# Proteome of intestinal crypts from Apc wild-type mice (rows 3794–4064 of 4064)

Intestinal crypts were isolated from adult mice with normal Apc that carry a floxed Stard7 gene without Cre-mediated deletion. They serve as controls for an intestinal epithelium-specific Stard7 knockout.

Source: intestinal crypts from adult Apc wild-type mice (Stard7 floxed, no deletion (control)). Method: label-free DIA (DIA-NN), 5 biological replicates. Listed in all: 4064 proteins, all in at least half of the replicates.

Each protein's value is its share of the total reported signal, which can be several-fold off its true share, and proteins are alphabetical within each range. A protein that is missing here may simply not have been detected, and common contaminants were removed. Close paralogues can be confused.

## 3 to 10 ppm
2210010C04Rik; 2610301B20Rik; Acsf3; Afg3l1; Agpat5; Agrn; Amdhd2; Amy1/Amy2a5; Arhgef2; Arhgef38; Arid1b; Atxn3.
Birc6; Bptf; Brd7; Bspry; Cald1; Cap2; Ccdc71; Cers4; Cmtr1; Cnot2; Coq8b; Dda1.
Ddb1; Ddx52; Defa20; Dicer1; Dnajc17; Dph2; Edem3; Efemp2; Efr3a; Eif2b4; Eloc; Epb41l4b.
Epn1; Fads2; Fam107b; Fgf1; Fis1; Fmo2; Gab1; Gan; Golph3; Gys1; Herc2; Ifi47.
Igkv3-5; Igkv4-58; Inf2; Itih2; Itm2b; Jund; Kdm3a; Kiaa0319l; Lcmt1; Lnpep; Ltbp4; Lyar.
Magi1; Map4k3; Map7d1; Mcmbp; Mri1; Mrm3; Mrps18a; Muc4; Mxd1; Myl4; Nbeal2; Ncald.
Ncoa3; Nek3; Nfatc2; Nkrf; Nsrp1; Nubp1; Pafah1b2; Pamr1; Pawr; Pdcd7; Phf3; Pi4k2a.
Pip4k2c; Pm20d1; Polr2c; Ppfibp1; Ppil2; Ppp6r3; Psat1; Psd3; Ptpn12; Pum3; Rab11fip4; Rab27b.
Rasa4; Rbfox2; Rbm19; Reep3; Rpusd2; Rtf2; Sap30; Setd3; Sfxn2; Sh3bp5l; Sh3pxd2b; Shkbp1.
Shroom2; Slc25a20; Slc2a13; Smc1b; Stom; Stx18; Tgoln1/Tgoln2; Tmed7; Tnk2; Tp53bp2; Tprkb; Trak1.
Trim16; Trim24; Trim25; Twf2; Uchl5; Unk; Uprt; Wdr44; Zfand2b; Zfp91; Zkscan1; Znf583.
Znf703.

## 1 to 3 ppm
3110082I17Rik; Abt1; Ago1; Agps; Alas1; Alg2; Apobec1; Arhgdib; Arrb1; Asrgl1; Atad2; B3galt6; B3gnt6; B4galt3.
Bag1; Brpf3; Brwd1; Camp; Casd1; Cd82; Cdk4; Cep68; Cept1; Cnn3; Col6a2; Crebbp; Crip2; Ctnnbl1.
Ctsw; Ddah2; Ddx54; Defa22/Defa21; Defa9/Defa15; Dpp4; Dyrk1b; Eno2; Eps15; Epx; Ermp1; Exd2; Fam76a; Fmn1.
Fnbp1; Fndc3a; Foxd2; Frmd4b; Gmeb2; Gnl3; Gramd4; Grsf1; Gstm5; Hdhd2; Hmga2; Hopx; Hycc1; Igkv4-57.
Irf4; Kdf1; Kdm6a; Kiaa0513; Lamc2; Lgals2; Lyz2; Map2; Map2k3; Map2k7; Mbnl3; Mcm3ap; Med12l; Mid1ip1.
Mnat1; Mpi; Mvk; Nars2; Nbn; Ncaph2; Nceh1; Nedd1; Nid2; Nrdc; Ocrl; Osbpl2; Oxsm; Pgs1.
Phax; Ppp1cb; Ppp1r9b; Rassf7; Rilp; Rps6ka5; Rps6kb1; Rsf1; Rsl24d1; Sec24d; Seh1l; Sfr1; Slfn9; Smad3.
Snca; Sp1; Sqstm1; Ssr3; Svs3b; Syne1; Tap1; Tbl3; Timeless; Tmem45b; Tomm40; Tpt1; Trim2; Trim41.
Ttc3; Tut4; Vps16; Xpo7; Znf330; Znf608.

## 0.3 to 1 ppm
Atp5mc1; Cgref1; Elovl1; Erbb3; Gpatch11; Itgav; Jak1; Kiaa1328; Marcksl1; Mrpl42.
Pdcd11; Psmd12; Ptgr1; S100a9; Slc1a5; Spon2; Sra1; Usp9x; Xaf1; Zpr1.